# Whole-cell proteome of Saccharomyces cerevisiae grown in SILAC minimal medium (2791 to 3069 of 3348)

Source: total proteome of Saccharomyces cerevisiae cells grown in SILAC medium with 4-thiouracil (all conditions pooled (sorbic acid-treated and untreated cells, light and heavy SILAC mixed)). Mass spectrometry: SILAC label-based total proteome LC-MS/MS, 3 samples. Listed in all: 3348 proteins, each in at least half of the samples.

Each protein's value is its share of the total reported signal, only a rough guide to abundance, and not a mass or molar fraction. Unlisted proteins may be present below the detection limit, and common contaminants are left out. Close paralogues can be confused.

rank	gene	accession	name	abundance (ppm)	detected_in
2791	CAT5	P41735	5-demethoxyubiquinone hydroxylase, mitochondrial	2.3	3/3
2792	CAX4	P53223	Dolichyldiphosphatase	2.3	2/3
2793	RSC30	P38781	Chromatin structure-remodeling complex protein RSC30	2.3	3/3
2794	ENV10	Q99382	SRP-independent targeting protein 2	2.3	3/3
2795	MRPL25	P23369	Large ribosomal subunit protein mL59	2.3	3/3
2796	KTR7	P40504	Probable mannosyltransferase KTR7	2.3	3/3
2797	MRPL50	P53724	Large ribosomal subunit protein bL9m	2.3	3/3
2798	ECM1	P39715	Shuttling pre-60S factor ECM1	2.3	3/3
2799	RSM27	P53305	Small ribosomal subunit protein mS33	2.3	3/3
2800	BEM3	P32873	GTPase-activating protein BEM3	2.2	3/3
2801	SRB4	P32569	Mediator of RNA polymerase II transcription subunit 17	2.2	3/3
2802	YOR111W	Q99210	dTTP/UTP pyrophosphatase	2.2	3/3
2803	RBA50	Q04418	RNA polymerase II-associated protein RBA50	2.2	2/3
2804	RPP1	P38786	Ribonuclease P/MRP protein subunit RPP1	2.2	3/3
2805	RAD1	P06777	DNA repair protein RAD1	2.2	3/3
2806	PXL1	P36166	Paxillin-like protein 1	2.2	3/3
2807	AGP2	P38090	General amino acid permease AGP2	2.2	3/3
2808	SEC15	P22224	Exocyst complex component SEC15	2.2	3/3
2809	PRP6	P19735	Pre-mRNA-splicing factor 6	2.2	3/3
2810	FRE1	P32791	Ferric/cupric reductase transmembrane component 1	2.2	3/3
2811	PCT1	P13259	Choline-phosphate cytidylyltransferase	2.2	3/3
2812	DAD1	Q12248	DASH complex subunit DAD1	2.2	3/3
2813	YBR062C	P38239	Uncharacterized RING finger protein YBR062C	2.2	3/3
2814	VPS41	P38959	Vacuolar protein sorting-associated protein 41	2.2	3/3
2815	VPS24	P36095	Vacuolar protein-sorting-associated protein 24	2.2	3/3
2816	RSM26	P47141	Small ribosomal subunit protein mS42	2.2	3/3
2817	VPS9	P54787	Vacuolar protein sorting-associated protein 9	2.1	3/3
2818	SHQ1	P40486	Protein SHQ1	2.1	3/3
2819	MRPL1	Q04599	Large ribosomal subunit protein uL1m	2.1	2/3
2820	BDF2	Q07442	Bromodomain-containing factor 2	2.1	3/3
2821	FKH1	P40466	Fork head protein homolog 1	2.1	3/3
2822	PHO5	P00635	Repressible acid phosphatase	2.1	3/3
2823	DCR2	Q05924	Phosphatase DCR2	2.1	3/3
2824	YIH1	P25637	Protein IMPACT homolog	2.1	3/3
2825	MEP2	P41948	Ammonium transporter MEP2	2.1	2/3
2826	MSL1	P40567	U2 small nuclear ribonucleoprotein B''	2.1	3/3
2827	TRZ1	P36159	Ribonuclease Z	2.1	3/3
2828	PEX21	P50091	Peroxisomal protein PEX21	2.1	2/3
2829	TEA1	P47988	TY1 enhancer activator	2.1	3/3
2830	YPK3	P38070	Serine/threonine-protein kinase YPK3	2.1	3/3
2831	NRP1	P32770	Putative RNA-binding protein involved in heterochromatin assembly	2.1	3/3
2832	SUR2	P38992	Sphingolipid C4-hydroxylase SUR2	2.1	3/3
2833	TRP1	P00912	N-(5'-phosphoribosyl)anthranilate isomerase	2.1	3/3
2834	ECM3	Q99252	Protein ECM3	2.1	3/3
2835	ECM25	P32525	Protein ECM25	2.1	3/3
2836	YHR127W	P38833	Uncharacterized protein YHR127W	2.1	3/3
2837	SUA5	P32579	Threonylcarbamoyl-AMP synthase	2.1	3/3
2838	TDA1	Q03533	Serine/threonine-protein kinase TDA1	2	3/3
2839	POP8	P38208	Ribonucleases P/MRP protein subunit POP8	2	3/3
2840	MRPL32	P25348	Large ribosomal subunit protein bL32m	2	3/3
2841	IST1	P53843	Vacuolar protein sorting-associated protein IST1	2	3/3
2842	CCL1	P37366	Cyclin CCL1	2	3/3
2843	INP52	P50942	Polyphosphatidylinositol phosphatase INP52	2	3/3
2844	YHR138C	P38841	Uncharacterized protein YHR138C	2	3/3
2845	YBL028C	P38202	UPF0642 protein YBL028C	2	3/3
2846	YJL049W	P47048	Uncharacterized protein YJL049W	2	3/3
2847	SWI6	P09959	Regulatory protein SWI6	2	3/3
2848	RTC5	Q12108	Restriction of telomere capping protein 5	2	3/3
2849	ECM30	Q06673	Protein ECM30	2	3/3
2850	YBR242W	P38331	5'-deoxynucleotidase YBR242W	2	2/3
2851	HFA1	P32874	Acetyl-CoA carboxylase, mitochondrial	2	3/3
2852	SHE3	P38272	SWI5-dependent HO expression protein 3	2	3/3
2853	RXT3	Q07458	Transcriptional regulatory protein RXT3	2	3/3
2854	TFB2	Q02939	General transcription and DNA repair factor IIH subunit TFB2	2	2/3
2855	WTM2	Q12206	Transcriptional modulator WTM2	2	2/3
2856	FAA3	P39002	Long-chain-fatty-acid--CoA ligase 3	1.9	3/3
2857	MED8	P38304	Mediator of RNA polymerase II transcription subunit 8	1.9	3/3
2858	CBP4	P37267	Assembly factor CBP4	1.9	3/3
2859	VAM6	Q07468	Vacuolar morphogenesis protein 6	1.9	3/3
2860	PRP22	P24384	Pre-mRNA-splicing factor ATP-dependent RNA helicase PRP22	1.9	3/3
2861	AVT6	P40074	Vacuolar amino acid transporter 6	1.9	3/3
2862	POP5	P28005	Ribonuclease P/MRP protein subunit POP5	1.9	3/3
2863	ANR2	P36090	Uncharacterized protein ANR2	1.9	3/3
2864	ATG22	P25568	Autophagy-related protein 22	1.9	3/3
2865	DAD3	P69850	DASH complex subunit DAD3	1.9	3/3
2866	YPL067C	Q02754	Uncharacterized protein YPL067C	1.9	3/3
2867	YNR034W-A	Q3E841	Uncharacterized protein YNR034W-A	1.9	3/3
2868	COQ9	Q05779	Ubiquinone biosynthesis protein COQ9, mitochondrial	1.9	3/3
2869	DFR1	P07807	Dihydrofolate reductase	1.9	3/3
2870	RSM22	P36056	Ribosome assembly protein RSM22, mitochondrial	1.9	2/3
2871	MRPL28	P36527	Large ribosomal subunit protein mL40	1.9	3/3
2872	OMA1	P36163	Mitochondrial metalloendopeptidase OMA1	1.9	3/3
2873	YNL040W	P53960	Putative alanyl-tRNA editing protein alaX	1.9	3/3
2874	RCO1	Q04779	Transcriptional regulatory protein RCO1	1.9	3/3
2875	ERD1	P16151	Protein ERD1	1.9	3/3
2876	TPK3	P05986	cAMP-dependent protein kinase type 3	1.9	3/3
2877	YBR085C-A	O43137	Uncharacterized protein YBR085C-A	1.9	3/3
2878	TSR3	Q12094	18S rRNA aminocarboxypropyltransferase	1.9	3/3
2879	SPB4	P25808	ATP-dependent rRNA helicase SPB4	1.9	3/3
2880	SNA3	P14359	Protein SNA3	1.9	3/3
2881	YRB30	P53107	Ran-specific GTPase-activating protein 30	1.9	3/3
2882	AVT5	P38176	Vacuolar amino acid transporter 5	1.9	3/3
2883	INO1	P11986	Inositol-3-phosphate synthase	1.8	3/3
2884	TGL3	P40308	Triacylglycerol lipase 3	1.8	3/3
2885	PAP2	P53632	Poly(A) RNA polymerase protein 2	1.8	3/3
2886	LST8	P41318	Target of rapamycin complex subunit LST8	1.8	3/3
2887	PSD2	P53037	Phosphatidylserine decarboxylase proenzyme 2	1.8	3/3
2888	TFC3	P34111	Transcription factor tau 138 kDa subunit	1.8	3/3
2889	MID2	P36027	Cell wall integrity sensor MID2	1.8	2/3
2890	GCN5	Q03330	Histone acetyltransferase GCN5	1.8	3/3
2891	PRM8/PRM9	P53174	Pheromone-regulated membrane protein 8	1.8	3/3
2892	YLR108C	Q12259	BTB/POZ domain-containing protein YLR108C	1.8	3/3
2893	THI6	P41835	Thiamine biosynthetic bifunctional enzyme	1.8	3/3
2894	YGR122W	P53272	Uncharacterized protein YGR122W	1.8	3/3
2895	IRC25	Q07951	Proteasome chaperone 3	1.8	3/3
2896	SSF2	Q12153	Ribosome biogenesis protein SSF2	1.8	3/3
2897	MDL2	P33311	ATP-dependent permease MDL2, mitochondrial	1.8	3/3
2898	RRD2	Q12461	Serine/threonine-protein phosphatase 2A activator 2	1.8	3/3
2899	DUN1	P39009	DNA damage response protein kinase DUN1	1.8	3/3
2900	ACF4	P47129	Assembly-complementing factor 4	1.8	2/3
2901	PEX31	P53203	Peroxisomal membrane protein PEX31	1.8	2/3
2902	TFC1	P32367	Transcription factor tau 95 kDa subunit	1.8	3/3
2903	YPR098C	Q06089	Uncharacterized mitochondrial outer membrane protein YPR098C	1.8	3/3
2904	SPC42	P36094	Spindle pole body component SPC42	1.8	2/3
2905	ORC4	P54791	Origin recognition complex subunit 4	1.8	3/3
2906	INP51	P40559	Phosphatidylinositol 4,5-bisphosphate 5-phosphatase INP51	1.7	2/3
2907	TDA2	P40045	Topoisomerase I damage affected protein 2	1.7	3/3
2908	MNN4	P36044	Mannosyltransferase regulator 4	1.7	3/3
2909	RAX2	Q12465	Bud site selection protein RAX2	1.7	3/3
2910	EMC3	P36039	ER membrane protein complex subunit 3	1.7	3/3
2911	LAS17	Q12446	Proline-rich protein LAS17	1.7	3/3
2912	HYM1	P32464	Protein HYM1	1.7	2/3
2913	KCC4	P25389	Probable serine/threonine-protein kinase KCC4	1.7	3/3
2914	FMP25	Q08023	Protein FMP25, mitochondrial	1.7	3/3
2915	ABZ2	Q03266	Aminodeoxychorismate lyase	1.7	3/3
2916	BUD2	P33314	Inhibitory regulator protein BUD2/CLA2	1.7	3/3
2917	CLP1	Q08685	mRNA cleavage and polyadenylation factor CLP1	1.7	3/3
2918	SMD1	Q02260	Small nuclear ribonucleoprotein Sm D1	1.7	3/3
2919	WHI4	Q07655	Protein WHI4	1.7	3/3
2920	TSA2	Q04120	Peroxiredoxin TSA2	1.7	3/3
2921	MCH1	Q07376	Probable transporter MCH1	1.7	2/3
2922	INA17	Q02888	Inner membrane assembly complex subunit 17	1.7	3/3
2923	ALG3	P38179	Dol-P-Man:Man(5)GlcNAc(2)-PP-Dol alpha-1,3-mannosyltransferase	1.7	3/3
2924	FMN1	Q03778	Riboflavin kinase	1.7	3/3
2925	SEC6	P32844	Exocyst complex component SEC6	1.7	3/3
2926	ZRT1	P32804	Zinc-regulated transporter 1	1.7	3/3
2927	CDD1	Q06549	Cytidine deaminase	1.7	3/3
2928	STE13	P33894	Dipeptidyl aminopeptidase A	1.7	3/3
2929	TAT2	P38967	Tryptophan permease	1.7	3/3
2930	COQ8	P27697	Atypical kinase COQ8, mitochondrial	1.7	3/3
2931	IRC20	Q06554	Uncharacterized ATP-dependent helicase IRC20	1.7	3/3
2932	MTC4	P38335	Maintenance of telomere capping protein 4	1.7	2/3
2933	CIA1	Q05583	Cytosolic iron-sulfur protein assembly protein 1	1.7	3/3
2934	MEH1	Q02205	Protein MEH1	1.7	3/3
2935	SYT1	Q06836	Arf guanine nucleotide exchange factor SYT1	1.7	2/3
2936	GPN2	Q08726	GPN-loop GTPase 2	1.6	2/3
2937	ESL2	P36168	EST/SMG-like protein 2	1.6	3/3
2938	AVT4	P50944	Vacuolar amino acid transporter 4	1.6	3/3
2939	TFB1	P32776	General transcription and DNA repair factor IIH subunit TFB1	1.6	3/3
2940	MRPL31	P14063	Large ribosomal subunit protein mL60	1.6	3/3
2941	SIP3	P38717	Membrane-anchored lipid-binding protein SIP3	1.6	3/3
2942	YML018C	Q03730	Uncharacterized vacuolar membrane protein YML018C	1.6	3/3
2943	MRPL24	P36525	Large ribosomal subunit protein bL28m	1.6	3/3
2944	FMC1	P40491	ATP synthase assembly factor FMC1, mitochondrial	1.6	3/3
2945	XDJ1	P39102	DnaJ protein homolog XDJ1	1.6	3/3
2946	EMC6	Q12431	ER membrane protein complex subunit 6	1.6	3/3
2947	ADD37	Q03233	Alpha1-proteinase inhibitor-degradation deficient protein 37	1.6	3/3
2948	RPC25	P35718	DNA-directed RNA polymerase III subunit RPC8	1.6	3/3
2949	ASM4	Q05166	Nucleoporin ASM4	1.6	3/3
2950	EBS1	Q03466	Nonsense-mediated mRNA decay factor EBS1	1.5	2/3
2951	BRF1	P29056	Transcription factor IIIB 70 kDa subunit	1.5	3/3
2952	SPT20	P50875	SAGA complex subunit SPT20	1.5	3/3
2953	ENV11	P53246	Late endosome and vacuole interface protein 11	1.5	3/3
2954	CSN12	P47130	Cop9 signalosome complex subunit 12	1.5	3/3
2955	GRR1	P24814	SCF E3 ubiquitin ligase complex F-box protein GRR1	1.5	2/3
2956	YDL157C	Q12082	Uncharacterized protein YDL157C, mitochondrial	1.5	3/3
2957	VPS54	Q12071	Vacuolar protein sorting-associated protein 54	1.5	3/3
2958	SEC39	Q12745	Protein transport protein SEC39	1.5	2/3
2959	SRB7	P47822	Mediator of RNA polymerase II transcription subunit 21	1.5	3/3
2960	CAC2	Q04199	Chromatin assembly factor 1 subunit B	1.5	3/3
2961	CBP2	P03874	Cytochrome B pre-mRNA-processing protein 2	1.5	3/3
2962	ECM19	Q06011	Protein ECM19	1.5	2/3
2963	MET16	P18408	Phosphoadenosine phosphosulfate reductase	1.5	3/3
2964	PLB3	Q08108	Lysophospholipase 3	1.5	3/3
2965	NMD4	Q12129	Nonsense-mediated decay protein 4	1.5	3/3
2966	SQS1	P53866	Protein SQS1	1.5	3/3
2967	TVP15	Q03860	Golgi apparatus membrane protein TVP15	1.5	3/3
2968	NBP35	P52920	Cytosolic Fe-S cluster assembly factor NBP35	1.4	2/3
2969	FPK1	P53739	Flippase kinase 1	1.4	3/3
2970	PIN2	Q12057	[PSI+] induction protein 2	1.4	2/3
2971	ERP5	P38819	Protein ERP5	1.4	2/3
2972	CSM1	P25651	Monopolin complex subunit CSM1	1.4	3/3
2973	MRPL37	P36532	Large ribosomal subunit protein mL54	1.4	3/3
2974	PIB2	P53191	Glutamine sensor PIB2	1.4	3/3
2975	FAR8	Q05040	Factor arrest protein 8	1.4	3/3
2976	HFI1	Q12060	SAGA complex subunit HFI1	1.4	3/3
2977	SEG2	P34250	Eisosome protein SEG2	1.4	3/3
2978	RPC31	P17890	DNA-directed RNA polymerase III subunit RPC7	1.4	3/3
2979	TVP38	P36164	Golgi apparatus membrane protein TVP38	1.4	3/3
2980	MUD2	P36084	Splicing factor MUD2	1.4	3/3
2981	ERP3	Q12403	Protein ERP3	1.4	3/3
2982	BUL2	Q03758	Ubiquitin ligase-binding protein BUL2	1.4	3/3
2983	EXO70	P19658	Exocyst complex component EXO70	1.4	3/3
2984	MRPL9	P31334	Large ribosomal subunit protein uL3m	1.4	3/3
2985	GSY1	P23337	Glycogen [starch] synthase isoform 1	1.4	3/3
2986	ZDS2	P54786	Protein ZDS2	1.4	3/3
2987	CTK1	Q03957	CTD kinase subunit alpha	1.4	3/3
2988	SOK2	P53438	Protein SOK2	1.4	2/3
2989	DPB2	P24482	DNA polymerase epsilon subunit B	1.4	3/3
2990	POF1	P25576	Nicotinamide mononucleotide adenylyltransferase	1.4	2/3
2991	PEP3	P27801	Vacuolar membrane protein PEP3	1.4	3/3
2992	YLR361C-A	Q3E795	Uncharacterized protein YLR361C-A	1.4	3/3
2993	SMY1	P32364	Kinesin-related protein SMY1	1.3	3/3
2994	ATP12	P22135	Protein ATP12, mitochondrial	1.3	3/3
2995	RCF1	Q03713	Respiratory supercomplex factor 1, mitochondrial	1.3	2/3
2996	SEC9	P40357	Protein transport protein SEC9	1.3	2/3
2997	IMG2	P25642	Large ribosomal subunit protein mL49	1.3	3/3
2998	APC1	P53886	Anaphase-promoting complex subunit 1	1.3	3/3
2999	VTH2/VTH1	P40890	VPS10 homolog 2	1.3	3/3
3000	YPL245W	Q12179	Uncharacterized protein YPL245W	1.3	3/3
3001	LTV1	P34078	Protein LTV1	1.3	2/3
3002	THI7	Q05998	Thiamine transporter	1.3	3/3
3003	RXT2	P38255	Transcriptional regulatory protein RXT2	1.3	3/3
3004	PET100	P38958	Protein PET100, mitochondrial	1.3	2/3
3005	GIS4	Q04233	Protein GIS4	1.3	3/3
3006	USE1	P53146	Protein transport protein USE1	1.3	3/3
3007	CPR8	P53728	Peptidyl-prolyl cis-trans isomerase CYP8	1.3	3/3
3008	LCL2	Q08045	Long chronological lifespan protein 2	1.3	3/3
3009	GID7	P25569	GID complex subunit 7	1.3	3/3
3010	SIF2	P38262	SIR4-interacting protein SIF2	1.3	3/3
3011	PFA4	Q12006	Palmitoyltransferase PFA4	1.3	3/3
3012	OST6	Q03723	Dolichyl-diphosphooligosaccharide--protein glycosyltransferase subunit OST6	1.3	2/3
3013	ROY1	Q04847	Non-SCF-type F-box protein ROY1	1.3	3/3
3014	SCS3	P53012	Acyl-coenzyme A diphosphatase SCS3	1.3	3/3
3015	CDC123	Q05791	Translation initiation factor eIF2 assembly protein	1.3	3/3
3016	PRP11	Q07350	Pre-mRNA-splicing factor PRP11	1.3	2/3
3017	RIB2	Q12362	Bifunctional protein RIB2	1.3	2/3
3018	TFB6	Q08816	General transcription and DNA repair factor IIH subunit TFB6	1.3	3/3
3019	GLE1	Q12315	mRNA export factor GLE1	1.2	3/3
3020	LDB19	Q12502	Protein LDB19	1.2	3/3
3021	FOB1	O13329	DNA replication fork-blocking protein FOB1	1.2	3/3
3022	DAL81	P21657	Transcriptional activator protein DAL81	1.2	3/3
3023	MRPS17	Q03246	Small ribosomal subunit protein uS17m	1.2	2/3
3024	DBF2	P22204	Cell cycle protein kinase DBF2	1.2	3/3
3025	MPC2	P38857	Mitochondrial pyruvate carrier 2	1.2	2/3
3026	YDR381C-A	Q3E6R5	Uncharacterized mitochondrial outer membrane protein YDR381C-A	1.2	3/3
3027	FIP1	P45976	Pre-mRNA polyadenylation factor FIP1	1.2	3/3
3028	HUL5	P53119	E3 ubiquitin-protein ligase HUL5	1.2	3/3
3029	MRPL20	P22354	Large ribosomal subunit protein mL58	1.2	3/3
3030	YGL185C	P53100	Putative 2-hydroxyacid dehydrogenase YGL185C	1.2	3/3
3031	TIP41	Q12199	Type 2A phosphatase activator TIP41	1.2	3/3
3032	SNO1	Q03144	Pyridoxal 5'-phosphate synthase subunit SNO1	1.2	3/3
3033	MSH3	P25336	DNA mismatch repair protein MSH3	1.2	2/3
3034	OSW7	P43611	Outer spore wall protein 7	1.2	3/3
3035	FMP46	P36141	Putative redox protein FMP46, mitochondrial	1.2	3/3
3036	ZRT3	P34240	Zinc-regulated transporter 3	1.2	3/3
3037	CNE1	P27825	Calnexin homolog	1.2	3/3
3038	CTR1	P49573	Copper transport protein CTR1	1.2	3/3
3039	PCP1	P53259	Rhomboid protein 1, mitochondrial	1.2	2/3
3040	POC4	Q12245	Proteasome chaperone 4	1.2	3/3
3041	MFT1	P33441	THO complex subunit MFT1	1.2	3/3
3042	FCY2	P17064	Purine-cytosine permease FCY2	1.1	3/3
3043	PFA3	P42836	Palmitoyltransferase PFA3	1.1	3/3
3044	RAD4	P14736	DNA repair protein RAD4	1.1	3/3
3045	MTF1	P14908	Mitochondrial transcription factor 1	1.1	3/3
3046	SAC7	P17121	GTPase-activating protein SAC7	1.1	3/3
3047	TRS20	P38334	Trafficking protein particle complex subunit 20	1.1	3/3
3048	LEO1	P38439	RNA polymerase-associated protein LEO1	1.1	3/3
3049	RER2	P35196	Dehydrodolichyl diphosphate synthase complex subunit RER2	1.1	3/3
3050	RTR1	P40084	RNA polymerase II subunit B1 CTD phosphatase RTR1	1.1	3/3
3051	MPS3	P47069	Spindle pole body assembly component MPS3	1.1	3/3
3052	STP22	P25604	Suppressor protein STP22 of temperature-sensitive alpha-factor receptor and arginine permease	1.1	3/3
3053	TFA1	P36100	Transcription initiation factor IIE subunit alpha	1.1	3/3
3054	SRB6	P32570	Mediator of RNA polymerase II transcription subunit 22	1.1	3/3
3055	CTK2	P46962	CTD kinase subunit beta	1.1	3/3
3056	YMR155W	Q03795	Uncharacterized membrane protein YMR155W	1.1	2/3
3057	IQG1	Q12280	Ras GTPase-activating-like protein IQG1	1.1	2/3
3058	RGA1	P39083	Rho-type GTPase-activating protein 1	1.1	3/3
3059	GPI10	P30777	GPI mannosyltransferase 3	1.1	3/3
3060	RRT14	P40470	Regulator of rDNA transcription protein 14	1.1	3/3
3061	MHR1	Q06630	Large ribosomal subunit protein mL67	1.1	2/3
3062	ENB1	Q08299	Siderophore iron transporter ENB1	1.1	3/3
3063	CIN8	P27895	Kinesin-like protein CIN8	1.1	3/3
3064	MRPS9	P38120	Small ribosomal subunit protein uS9m	1.1	2/3
3065	SKG6	P32900	Protein SKG6	1.1	3/3
3066	YHL017W	P38745	Uncharacterized membrane protein YHL071W	1.1	2/3
3067	PHO2	P07269	Regulatory protein PHO2	1.1	2/3
3068	AQR1	P53943	Probable transporter AQR1	1.1	3/3
3069	MGA2	P40578	Protein MGA2	1.1	2/3